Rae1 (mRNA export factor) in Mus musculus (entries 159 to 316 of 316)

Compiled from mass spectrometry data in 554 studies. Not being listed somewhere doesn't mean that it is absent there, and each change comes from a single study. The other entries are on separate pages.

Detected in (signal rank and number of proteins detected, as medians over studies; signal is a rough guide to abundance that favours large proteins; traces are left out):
• forebrain: #2500 of 7600 (1 study)
• T-cell blasts: #1800 of 4100 (1 study)
• glomerulus: #2300 of 6200 (4 studies, 890 to 2800)
• muscle-tendon junction: #1700 of 3400 (1 study)
• oocytes: #1800 of 3900 (3 studies, 1600 to 2200)
• sublingual gland: #1800 of 3900 (1 study)
• KP-1 cells: #1700 of 3600 (1 study)
• cerebellum: #2300 of 6000 (7 studies, 1700 to 4100)
• renal proximal tubule cells: #1300 of 2000 (1 study)
• spleen B cells: #2300 of 5900 (2 studies, 1600 to 2900)
• 1-cell embryo: #1500 of 2500 (1 study)
• Pfa1 embryonic fibroblasts: #1300 of 1900 (1 study)
• spinal cord neural stem cells: #2200 of 5400 (1 study)
• muscle stem cells: #2300 of 5900 (2 studies, 2000 to 2600)
• colon epithelium (Mus musculus with Citrobacter rodentium): #2400 of 6300 (1 study)
• Pfa1 cells: #1900 of 4100 (1 study)
• Th17 cells: #2000 of 4600 (2 studies, 860 to 3200)
• Hoxb8-derived neutrophils: #1900 of 3900 (1 study)
• alveolar type 2 cells: #1900 of 3700 (1 study)
• prefrontal cortex: #2300 of 5600 (4 studies, 1800 to 2900)
• jejunum: #2300 of 5400 (3 studies, 2000 to 2900)
• oocytes and preimplantation embryos: #1600 of 2600 (1 study)
• synovial fluid cells: #1800 of 3100 (1 study)
• C2C12 myotubes: #2300 of 5300 (2 studies, 2100 to 2500)
• 2-cell embryo: #1500 of 2200 (1 study)
• colon: #2700 of 7500 (5 studies, 1200 to 6100)
• submandibular gland: #2000 of 3900 (1 study)
• tenocytes: #2500 of 6200 (1 study)
• granulosa cells: #1800 of 3200 (1 study)
• C2C12 cells: #2500 of 6100 (2 studies)
• tendon: #1900 of 3600 (1 study)
• activated splenocytes: #2300 of 5000 (1 study)
• bone marrow-derived dendritic cells: #1800 of 2900 (2 studies, 1400 to 2100)
• sciatic nerve: #2700 of 6700 (4 studies, 1900 to 3900)
• cortical GFP-negative cells: #2100 of 3900 (2 studies, 1900 to 2300)
• colon (Mus musculus with Citrobacter rodentium): #2300 of 4700 (1 study)
• small intestine epithelium: #2200 of 4200 (2 studies, 2100 to 2200)
• small intestine: #2800 of 6900 (1 study)
• KPK cells: #2000 of 3700 (1 study)
• stomach: #3000 of 8000 (2 studies, 2400 to 3600)
• iKras PDAC cells: #2400 of 5100 (1 study)
• retina: #2300 of 4600 (8 studies, middle half 1800 to 2900)
• glomerular endothelial cells: #2100 of 4000 (1 study)
• pancreas: #3000 of 7400 (2 studies, 2600 to 3400)
• subcutaneous adipose tissue: #3200 of 8700 (1 study)
• kidney: #2600 of 5700 (15 studies, middle half 2400 to 3200)
• mesangial cells: #2000 of 3500 (1 study)
• dentate gyrus granule cell layer: #2100 of 3700 (1 study)
• blood basophils: #2100 of 3700 (1 study)
• hippocampus: #2500 of 5300 (23 studies, middle half 2300 to 3000)
• brain endothelial cells: #2400 of 4900 (4 studies, 1900 to 2800)
• nucleus accumbens: #2600 of 5400 (1 study)
• liver endothelial cells: #2300 of 4100 (1 study)
• epididymal white adipose tissue: #2500 of 4800 (5 studies, 1300 to 2700)
• brain: #2800 of 6000 (23 studies, middle half 2100 to 3400)
• skeletal muscle: #2200 of 3700 (3 studies, 1700 to 2900)
• hypothalamus: #2800 of 6300 (5 studies, 2100 to 3500)
• aorta: #2400 of 4400 (3 studies, 1900 to 3000)
• forearm bone: #2900 of 6400 (1 study)
• peripheral nerve: #2000 of 2900 (1 study)
• cerebral cortex: #2700 of 5600 (12 studies, middle half 2200 to 3000)
• subcutaneous white adipose tissue: #3000 of 6900 (2 studies, 2900 to 3100)
• hippocampal neurons: #3100 of 7300 (2 studies, 2800 to 3400)
• podocytes: #2700 of 5500 (2 studies, 2300 to 3100)
• RAW264.7 cells (Mus musculus with Streptococcus suis): #2000 of 2800 (1 study)
• calvaria: #2500 of 4600 (1 study)
• mixed forebrain culture: #2100 of 3300 (1 study)
• lung: #3000 of 6300 (13 studies, middle half 1900 to 3500)
• dentate gyrus: #2600 of 4700 (1 study)
• spinal cord: #2200 of 3300 (3 studies, 1800 to 3400)
• adipose tissue: #3100 of 6500 (1 study)
• visceral adipose tissue: #3000 of 6400 (2 studies, 2700 to 3300)
• striatum: #3000 of 6100 (6 studies, 2200 to 3200)
• bone marrow: #3000 of 6200 (3 studies, 1700 to 4400)
• heart left ventricle: #2700 of 5100 (2 studies, 2600 to 2900)
• activated CD4+ T cells: #2600 of 4600 (2 studies, 2500 to 2700)
• cortico-hippocampal neurons: #2400 of 4000 (1 study)
• pelvis: #3000 of 6100 (1 study)
• blood myeloid cells: #3000 of 6000 (1 study)
• gastric epithelial cells: #2600 of 4400 (1 study)
• intestine: #2800 of 5300 (2 studies, 1200 to 4500)
• forebrain excitatory neurons: #2700 of 4700 (1 study)
• cardiomyocytes: #3000 of 5800 (2 studies, 2500 to 3500)
• liver: #3000 of 5700 (46 studies, middle half 2300 to 3500)
• femur: #3100 of 6200 (1 study)
• glomeruli: #4000 of 9700 (1 study)
• peritoneal exudate cells: #2800 of 4700 (1 study)
• ileum: #3100 of 6100 (1 study)
• peritoneal mast cells: #2800 of 4700 (1 study)
• heart: #2800 of 4800 (9 studies, middle half 2500 to 3100)
• liver-recruited macrophages: #2700 of 4600 (1 study)
• MIN6 cells: #3800 of 8300 (1 study)
• mini-oocytes: #3200 of 6000 (1 study)
• mast cells: #3400 of 6600 (1 study)
• thalamus: #3900 of 8800 (1 study)
• alveolar macrophages: #2700 of 4000 (1 study)
• circle of Willis: #2700 of 4000 (1 study)
• corpus callosum: #3100 of 5100 (2 studies, 2900 to 3200)
• gonadal white adipocytes: #3800 of 7600 (1 study)
• cortex: #3500 of 6700 (1 study)
• distal colon: #3400 of 6000 (1 study)
• brown adipose tissue: #3500 of 6000 (5 studies, 3000 to 4000)
• soleus muscle: #3200 of 5000 (3 studies, 2800 to 3300)
• proximal colon: #3500 of 5900 (1 study)
• left ventricle: #3400 of 5000 (2 studies, 3100 to 3700)
• diaphragm: #4200 of 6100 (1 study)
• kidney tubules: #4600 of 6600 (1 study)

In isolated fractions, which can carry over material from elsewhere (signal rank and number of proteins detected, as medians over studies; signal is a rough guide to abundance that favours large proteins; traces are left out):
• RAW264.7 cells, phagosomes: #200 of 2800 (1 study)
• brain, pericentric heterochromatin: #210 of 2800 (1 study)
• leptotene/zygotene spermatocytes, chromatin: #200 of 1700 (1 study)
• liver, nucleus: #260 of 2800 (1 study)
• liver, pericentric heterochromatin: #250 of 2100 (1 study)
• embryonic stem cells, nucleus: #420 of 4900 (2 studies, 360 to 480)
• Engelbreth-Holm-Swarm sarcoma, extracellular matrix: #260 of 1600 (1 study)
• pluripotent stem cells, chromatin: #540 of 5600 (1 study)
• brain, nucleus: #430 of 3100 (1 study)
• C2C12 cells, nucleus: #630 of 5800 (1 study)
• embryonic stem cells, nuclear extract: #530 of 3200 (2 studies, 430 to 630)
• embryonic stem cells, chromatin: #820 of 3900 (4 studies, 560 to 2000)
• early differentiated embryonic stem cells, chromatin: #920 of 4200 (1 study)
• bone marrow, membranes: #1400 of 8500 (1 study)
• epiblast stem cells, chromatin: #990 of 4000 (1 study)
• MH-S cells, extracellular vesicles: #1000 of 4300 (1 study)
• mesothelial cells, membranes: #1200 of 6000 (1 study)
• brain microvessels, microvascular fragments: #1500 of 9100 (1 study)
• embryonic stem cells, mitotic chromosomes: #900 of 3100 (1 study)
• stem cells, chromatin: #1200 of 4600 (1 study)
• bone marrow, cytoplasm: #1900 of 7300 (1 study)
• cortical neuron soma, soma: #1700 of 5800 (1 study)

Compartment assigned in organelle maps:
• nucleus: liver, RAW264.7 cells

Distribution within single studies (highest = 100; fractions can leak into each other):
• microglia 100, BV-2 cells 75, cultured microglia 28
• paw skin 100, sciatic nerve 73, dorsal root ganglion 71, dorsal spinal cord 46
• fractions of neural stem cells: nucleus 100, whole 36, cytosol 18

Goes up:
• blastocyst vs full-grown oocyte — blastocysts from C57BL/6J female x PWK/PhJ male mice, cultured in vitro from 8-cell embryos vs full-grown oocytes of C57BL/6J female mice — 2.5-fold (n=2)
• LPS (6 h) vs untreated — immortalized mouse macrophages (wild type) — 1.5-fold (n=3)
• unilateral ureteral obstruction vs sham operation — kidney of adult mice — 2.6-fold (n=5)

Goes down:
• activated vs naive — primary B cells from mouse lymph nodes — 2.2-fold (n=3)
• Compound 27 Elovl1 inhibitor (7 days) vs vehicle — membrane fraction of bone marrow cells from INR leukemic mice co-cultured with bone marrow endothelial cells — 2.4-fold (n=3)
• day 4 neutrophils vs day 0 progenitors, control cells — neutrophils differentiated from mouse Hoxb8 cells for 4 days vs mouse Hoxb8 cell-derived progenitors, before differentiation — 2.1-fold (n=3)
• 4 weeks vs 1 week of age — kidney of C57BL/6J mice — 1.6-fold (n=10)
• smooth muscle-specific LRP1 knockout vs wild type — superior mesenteric artery of 14-week-old mice — quantified only in wild type (n=4)

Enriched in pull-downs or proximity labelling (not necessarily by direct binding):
• Twinkle-K320E-APEX2 vs empty vector — APEX2 proximity-labelling streptavidin pull-downs from mouse C2C12 myoblasts — 3.1-fold (n=3)
• anti-GR pull-down vs IgG pull-down, in wild-type cells — anti-GR ChIP pull-downs from mouse embryonic fibroblasts — quantified only in wild-type GR (n=3)
• microcystin-LR beads vs empty beads, double knockout cells — microcystin-LR bead pull-downs from mouse embryonic fibroblasts — 2.2-fold (n=3)
• EU-labelled vs no-EU control, 0 h of NANOG degradation — EU-RNA click-chemistry pull-downs from mouse embryonic stem cells — quantified only in EU 0 h (n=3)
• EU-labelled vs no-EU control, 2 h of NANOG degradation — EU-RNA click-chemistry pull-downs from mouse embryonic stem cells — quantified only in EU 2 h (n=3)
• KLF5 antibody pull-down vs IgG control — anti-KLF5 and control IgG immunoprecipitations from mouse E14 embryonic stem cells — quantified only in ESC KLF5 (n=3)
• HDAC6 pull-down in wild-type vs HDAC6 knockout cells, both infected with influenza A virus — anti-HDAC6 pull-downs from mouse fibroblast cells — 9.2-fold (n=3)
• KLF5 antibody pull-down vs IgG control — anti-KLF5 and control IgG immunoprecipitations from mouse trophoblast stem cells — 8-fold (n=3)

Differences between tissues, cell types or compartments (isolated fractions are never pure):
• dentate gyrus granule cells vs CA pyramidal cells — Mus musculus — 2-fold higher (n=2)
• dorsal spinal cord vs dorsal root ganglia — Mus musculus — 1.5-fold lower (n=6)
• lung vs kidney — Mus musculus — quantified only in lung (n=3)
• nucleus vs whole cell input — mouse neural stem cells — 2.8-fold higher (n=4)
• nucleus vs cytosol — mouse neural stem cells — 5.5-fold higher (n=4)
• outer nuclear layer vs photoreceptor segments, in control mice — Mus musculus — 6.6-fold higher (n=6)
• TIS vs parental cell lysate — Mus musculus T-cell blasts — 4.2-fold lower (n=3)
• exosomes vs parental cell lysate — Mus musculus T-cell blasts — 2.9-fold lower (n=3)
• exosomes vs parental cell lysate — Mus musculus T-cell blasts — 2.3-fold lower (n=3)